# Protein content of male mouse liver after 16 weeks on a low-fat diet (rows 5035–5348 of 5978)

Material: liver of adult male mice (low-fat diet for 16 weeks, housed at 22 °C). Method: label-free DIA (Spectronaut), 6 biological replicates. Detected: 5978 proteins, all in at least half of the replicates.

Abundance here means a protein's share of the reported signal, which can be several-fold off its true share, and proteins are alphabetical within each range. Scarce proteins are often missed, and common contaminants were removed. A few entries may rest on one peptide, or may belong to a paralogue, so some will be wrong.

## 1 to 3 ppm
Abitram, Protein Abitram
Adcy9, Adenylate cyclase type 9
Aftph, Aftiphilin
Agpat1, 1-acyl-sn-glycerol-3-phosphate acyltransferase alpha
Agrn, Agrin
Akap13, A-kinase anchor protein 13
Akap8l, A-kinase anchor protein 8-like
Alg3, Dol-P-Man:Man(5)GlcNAc(2)-PP-Dol alpha-1,3-mannosyltransferase
Amy1, Alpha-amylase 1
Angpt1, Angiopoietin-1
Anks1a, Ankyrin repeat and SAM domain-containing protein 1A
Appl2, DCC-interacting protein 13-beta
Arb2a, Cotranscriptional regulator ARB2A
Arfrp1, ADP-ribosylation factor-related protein 1
Arid1b, AT-rich interactive domain-containing protein 1B
Arvcf, Splicing regulator ARVCF
Asap1, Arf-GAP with SH3 domain, ANK repeat and PH domain-containing protein 1
Atad5, ATPase family AAA domain-containing protein 5
Ate1, Arginyl-tRNA--protein transferase 1
Atp2c1, Calcium-transporting ATPase type 2C member 1
Atp9a, Probable phospholipid-transporting ATPase IIA
Atpaf2, ATP synthase mitochondrial F1 complex assembly factor 2
Atxn3, Ataxin-3
Bcam, Basal cell adhesion molecule
Bcat2, Branched-chain-amino-acid aminotransferase, mitochondrial
Bco1, Beta,beta-carotene 15,15'-dioxygenase
Becn1, Beclin-1
Bin3, Bridging integrator 3
Bmal1, Basic helix-loop-helix ARNT-like protein 1
Bmp1, Bone morphogenetic protein 1
Bop1, Ribosome biogenesis protein BOP1
Brix1, Ribosome biogenesis protein BRX1 homolog
C1qtnf1, Complement C1q tumor necrosis factor-related protein 1
Camp, Cathelicidin antimicrobial peptide
Capn7, Calpain-7
Casp1, Caspase-1
Ccdc127, Coiled-coil domain-containing protein 127
Ccdc134, Coiled-coil domain-containing protein 134
Ccdc91, Coiled-coil domain-containing protein 91
Cd163, Scavenger receptor cysteine-rich type 1 protein M130
Cdadc1, Cytidine and dCMP deaminase domain-containing protein 1
Cdc27, Cell division cycle protein 27 homolog
Chn2, Beta-chimaerin
Cic, Protein capicua homolog
Ckm, Creatine kinase M-type
Clasp2, CLIP-associating protein 2
Clcn3, H(+)/Cl(-) exchange transporter 3
Clcn7, H(+)/Cl(-) exchange transporter 7
Cnnm3, Metal transporter CNNM3
Cnot10, CCR4-NOT transcription complex subunit 10
Cnot11, CCR4-NOT transcription complex subunit 11
Coch, Cochlin
Cog3, Conserved oligomeric Golgi complex subunit 3
Col3a1, Collagen alpha-1(III) chain
Col6a6, Collagen alpha-6(VI) chain
Coq8b, Atypical kinase COQ8B, mitochondrial
Cox11, Cytochrome c oxidase assembly protein COX11, mitochondrial
Cox19, Cytochrome c oxidase assembly protein COX19
Cpeb4, Cytoplasmic polyadenylation element-binding protein 4
Crlf3, Cytokine receptor-like factor 3
Crybb3, Beta-crystallin B3
Csnk1g3, Casein kinase I isoform gamma-3
Ctcf, Transcriptional repressor CTCF
Ctdp1, RNA polymerase II subunit A C-terminal domain phosphatase
Ctu1, Cytoplasmic tRNA 2-thiolation protein 1
Daam1, Disheveled-associated activator of morphogenesis 1
Dapk1, Death-associated protein kinase 1
Ddx18, ATP-dependent RNA helicase DDX18
Dhrs13, Dehydrogenase/reductase SDR family member 13
Dicer1, Endoribonuclease Dicer
Dnajb9, DnaJ homolog subfamily B member 9
Dock2, Dedicator of cytokinesis protein 2
Dock5, Dedicator of cytokinesis protein 5
Dop1b, Protein DOP1B
Dpep1, Dipeptidase 1
Ebna1bp2, Probable rRNA-processing protein EBP2
Egln1, Egl nine homolog 1
Eif4enif1, Eukaryotic translation initiation factor 4E transporter
Elmo1, Engulfment and cell motility protein 1
Entpd8, Ectonucleoside triphosphate diphosphohydrolase 8
Epx, Eosinophil peroxidase
Eri1, 3'-5' exoribonuclease 1
Erlec1, Endoplasmic reticulum lectin 1
Exoc6b, Exocyst complex component 6B
Exosc5, Exosome complex component RRP46
Fam241b, Protein FAM241B
Fam83h, Protein FAM83H
Fbn1, Fibrillin-1
Fbxl20, F-box/LRR-repeat protein 20
Fbxl8, F-box/LRR-repeat protein 8
Fbxo38, F-box only protein 38
Fbxo4, F-box only protein 4
Fbxo7, F-box only protein 7
Fcgr4, Low affinity immunoglobulin gamma Fc region receptor III-A
Fnbp1, Formin-binding protein 1
Fntb, Protein farnesyltransferase subunit beta
Fundc2, FUN14 domain-containing protein 2
Gba2, Non-lysosomal glucosylceramidase
Gdpgp1, GDP-D-glucose phosphorylase 1
Gimd1, GTPase IMAP family member GIMD1
Git1, ARF GTPase-activating protein GIT1
Glt1d1, Glycosyltransferase 1 domain-containing protein 1
Gna14, Guanine nucleotide-binding protein subunit alpha-14
Gnl3, Guanine nucleotide-binding protein-like 3
Golga1, Golgin subfamily A member 1
Habp2, Factor VII-activating protease
Hbb-y, Hemoglobin subunit epsilon-Y2
Hgh1, Protein HGH1 homolog
Hscb, Iron-sulfur cluster co-chaperone protein HscB
Hsdl1, Inactive hydroxysteroid dehydrogenase-like protein 1
Hyal1, Hyaluronidase-1
Hycc1, Hyccin
Ibtk, Inhibitor of Bruton tyrosine kinase
Ifitm2, Interferon-induced transmembrane protein 2
Igsf11, Immunoglobulin superfamily member 11
Impact, Protein IMPACT
Ints1, Integrator complex subunit 1
Ints6, Integrator complex subunit 6
Ip6k1, Inositol hexakisphosphate kinase 1
Itpr3, Inositol 1,4,5-trisphosphate-gated calcium channel ITPR3
Itprid2, Protein ITPRID2
Jak1, Tyrosine-protein kinase JAK1
Jpt1, Jupiter microtubule associated homolog 1
Kank3, KN motif and ankyrin repeat domain-containing protein 3
Kctd10, BTB/POZ domain-containing adapter for CUL3-mediated RhoA degradation protein 3
Keap1, Kelch-like ECH-associated protein 1
Klhdc4, Kelch domain-containing protein 4
Kptn, KICSTOR complex protein kaptin
Lamb1, Laminin subunit beta-1
Las1l, Ribosomal biogenesis protein LAS1L
Lemd3, Inner nuclear membrane protein Man1
Lrp4, Low-density lipoprotein receptor-related protein 4
Lrrc8a, Volume-regulated anion channel subunit LRRC8A
Lrsam1, E3 ubiquitin-protein ligase LRSAM1
Lyar, Cell growth-regulating nucleolar protein
Lyst, Lysosomal-trafficking regulator
Magi3, Membrane-associated guanylate kinase, WW and PDZ domain-containing protein 3
Map3k5, Mitogen-activated protein kinase kinase kinase 5
Mapk12, Mitogen-activated protein kinase 12
Mapre2, Microtubule-associated protein RP/EB family member 2
Mapt, Microtubule-associated protein tau
Mark2, Serine/threonine-protein kinase MARK2
Mark3, MAP/microtubule affinity-regulating kinase 3
Mbd3, Methyl-CpG-binding domain protein 3
Mcm3ap, Germinal-center associated nuclear protein
Med22, Mediator of RNA polymerase II transcription subunit 22
Mettl13, eEF1A lysine and N-terminal methyltransferase
Mfge8, Lactadherin
Mlf2, Myeloid leukemia factor 2
Mlx, Max-like protein X
Mme, Neprilysin
Mmtag2, Multiple myeloma tumor-associated protein 2 homolog
Morf4l2, Mortality factor 4-like protein 2
Mre11, Double-strand break repair protein MRE11
Mst1, Hepatocyte growth factor-like protein
Nckipsd, NCK-interacting protein with SH3 domain
Ncor1, Nuclear receptor corepressor 1
Nfatc1, Nuclear factor of activated T-cells, cytoplasmic 1
Nfix, Nuclear factor 1 X-type
Ngef, Ephexin-1
Nol7, U3 small nucleolar RNA-associated protein NOL7
Nosip, Nitric oxide synthase-interacting protein
Npr1, Atrial natriuretic peptide receptor 1
Nr1i3, Nuclear receptor subfamily 1 group I member 3
Nr2f2, COUP transcription factor 2
Nrbp1, Nuclear receptor-binding protein
Nrbp2, Nuclear receptor-binding protein 2
Nsa2, Ribosome biogenesis protein NSA2 homolog
P03976, Ig kappa chain V-II region 17S29.1
P10404, MLV-related proviral Env polyprotein
Pank4, 4'-phosphopantetheine phosphatase
Paox, Peroxisomal N(1)-acetyl-spermine/spermidine oxidase
Pard6b, Partitioning defective 6 homolog beta
Parn, Poly(A)-specific ribonuclease PARN
Parp4, Protein mono-ADP-ribosyltransferase PARP4
Patl1, Protein PAT1 homolog 1
Paxbp1, PAX3- and PAX7-binding protein 1
Pcmtd2, Protein-L-isoaspartate O-methyltransferase domain-containing protein 2
Pde8a, High affinity cAMP-specific and IBMX-insensitive 3',5'-cyclic phosphodiesterase 8A
Pdrg1, p53 and DNA damage-regulated protein 1
Phospho2, Pyridoxal phosphate phosphatase PHOSPHO2
Pi4k2b, Phosphatidylinositol 4-kinase type 2-beta
Pi4kb, Phosphatidylinositol 4-kinase beta
Pik3c2a, Phosphatidylinositol 4-phosphate 3-kinase C2 domain-containing subunit alpha
Pja1, E3 ubiquitin-protein ligase Praja-1
Plcb1, 1-phosphatidylinositol 4,5-bisphosphate phosphodiesterase beta-1
Plekho2, Pleckstrin homology domain-containing family O member 2
Plin4, Perilipin-4
Plod3, Multifunctional procollagen lysine hydroxylase and glycosyltransferase LH3
Pnpla7, Patatin-like phospholipase domain-containing protein 7
Polr1b, DNA-directed RNA polymerase I subunit RPA2
Polr2g, DNA-directed RNA polymerase II subunit RPB7
Ppan, Suppressor of SWI4 1 homolog
Ppcdc, Phosphopantothenoylcysteine decarboxylase
Ppp6r2, Serine/threonine-protein phosphatase 6 regulatory subunit 2
Prkci, Protein kinase C iota type
Prtn3, Myeloblastin
Psme3ip1, PSME3-interacting protein
Ptpn21, Tyrosine-protein phosphatase non-receptor type 21
Ptpn3, Tyrosine-protein phosphatase non-receptor type 3
Pusl1, tRNA pseudouridine synthase-like 1
Pyhin1, Pyrin and HIN domain-containing protein 1
Q91Z58, Uncharacterized protein C6orf132 homolog
Q9CYI0, Protein Njmu-R1
Rbbp6, E3 ubiquitin-protein ligase RBBP6
Rbm19, Probable RNA-binding protein 19
Rbm5, RNA-binding protein 5
Rbm7, RNA-binding protein 7
Rcbtb2, RCC1 and BTB domain-containing protein 2
Rchy1, RING finger and CHY zinc finger domain-containing protein 1
Rcl1, RNA 3'-terminal phosphate cyclase-like protein
Rcsd1, CapZ-interacting protein
Retreg2, Reticulophagy regulator 2
Rfc3, Replication factor C subunit 3
Rfc5, Replication factor C subunit 5
Rhoc, Rho-related GTP-binding protein RhoC
Rin3, Ras and Rab interactor 3
Rnf121, E3 ubiquitin ligase Rnf121
Rnf125, E3 ubiquitin-protein ligase RNF125
Rnf214, RING finger protein 214
Rnf40, E3 ubiquitin-protein ligase BRE1B
Rprd1a, Regulation of nuclear pre-mRNA domain-containing protein 1A
Rprd2, Regulation of nuclear pre-mRNA domain-containing protein 2
Rps6ka1, Ribosomal protein S6 kinase alpha-1
Rsrc1, Serine/Arginine-related protein 53
Rtp3, Receptor-transporting protein 3
Rwdd4, RWD domain-containing protein 4
S100a4, Protein S100-A4
Saysd1, SAYSvFN domain-containing protein 1
Scyl3, Protein-associating with the carboxyl-terminal domain of ezrin
Sdad1, Protein SDA1 homolog
Sdhaf4, Succinate dehydrogenase assembly factor 4, mitochondrial
Sf3b5, Splicing factor 3B subunit 5
Sh3bp1, SH3 domain-binding protein 1
Sh3d19, SH3 domain-containing protein 19
Sigirr, Single Ig IL-1-related receptor
Skap2, Src kinase-associated phosphoprotein 2
Skt, Sickle tail protein
Slc22a3, Solute carrier family 22 member 3
Slc22a5, Organic cation/carnitine transporter 2
Slc2a1, Solute carrier family 2, facilitated glucose transporter member 1
Slc30a10, Calcium/manganese antiporter SLC30A10
Slc35c1, GDP-fucose transporter 1
Slco2a1, Solute carrier organic anion transporter family member 2A1
Smchd1, Structural maintenance of chromosomes flexible hinge domain-containing protein 1
Smoc1, SPARC-related modular calcium-binding protein 1
Smug1, Single-strand selective monofunctional uracil DNA glycosylase
Sncg, Gamma-synuclein
Snupn, Snurportin-1
Spag7, Sperm-associated antigen 7
Spast, Spastin
Spout1, 28S rRNA (uridine-N(3))-methyltransferase
Sptlc2, Serine palmitoyltransferase 2
St3gal3, CMP-N-acetylneuraminate-beta-1,4-galactoside alpha-2,3-sialyltransferase
Stag1, Cohesin subunit SA-1
Stap2, Signal-transducing adaptor protein 2
Stard7, StAR-related lipid transfer protein 7, mitochondrial
Stk11, Serine/threonine-protein kinase STK11
Stk16, Serine/threonine-protein kinase 16
Ston1, Stonin-1
Strbp, Spermatid perinuclear RNA-binding protein
Strn4, Striatin-4
Stx16, Syntaxin-16
Stxbp1, Syntaxin-binding protein 1
Surf6, Surfeit locus protein 6
Syne3, Nesprin-3
Synrg, Synergin gamma
Tacc2, Transforming acidic coiled-coil-containing protein 2
TCAIM, T-cell activation inhibitor, mitochondrial
Tex10, Testis-expressed protein 10
Thoc1, THO complex subunit 1
Timp3, Metalloproteinase inhibitor 3
Tmem176b, Transmembrane protein 176B
Tmem223, Transmembrane protein 223
Tmem41b, Transmembrane protein 41B
Tmem53, Transmembrane protein 53
Tmf1, TATA element modulatory factor
Toe1, Target of EGR1 protein 1
Tox4, TOX high mobility group box family member 4
Tp53bp1, TP53-binding protein 1
Tpd52l1, Tumor protein D53
Traf2, TNF receptor-associated factor 2
Trafd1, TRAF-type zinc finger domain-containing protein 1
Trappc11, Trafficking protein particle complex subunit 11
Trmt1, tRNA (guanine(26)-N(2))-dimethyltransferase
Trmt5, tRNA (guanine(37)-N(1))-methyltransferase
Trrap, Transformation/transcription domain-associated protein
Tsc1, Hamartin
Tsen34, tRNA-splicing endonuclease subunit Sen34
Tspan14, Tetraspanin-14
Tsr1, Pre-rRNA-processing protein TSR1 homolog
Tssc4, U5 small nuclear ribonucleoprotein TSSC4
Ttc33, Tetratricopeptide repeat protein 33
Ttc4, Tetratricopeptide repeat protein 4
Ttc9c, Tetratricopeptide repeat protein 9C
Ubr1, E3 ubiquitin-protein ligase UBR1
Ubr2, E3 ubiquitin-protein ligase UBR2
Ubr5, E3 ubiquitin-protein ligase UBR5
Uprt, Uracil phosphoribosyltransferase homolog
Usp40, Ubiquitin carboxyl-terminal hydrolase 40
Wdr12, Ribosome biogenesis protein WDR12
Wdr18, WD repeat-containing protein 18
Wdr73, Integrator complex assembly factor WDR73
Wdr75, WD repeat-containing protein 75
Wdr83, WD repeat domain-containing protein 83
Wdtc1, WD and tetratricopeptide repeats protein 1
Wipi1, WD repeat domain phosphoinositide-interacting protein 1
Wwp1, NEDD4-like E3 ubiquitin-protein ligase WWP1
Xab2, Pre-mRNA-splicing factor SYF1
Xpo5, Exportin-5
Ythdc2, 3'-5' RNA helicase YTHDC2
Zbp1, Z-DNA-binding protein 1
Zfp36l1, mRNA decay activator protein ZFP36L1
Znf330, Zinc finger protein 330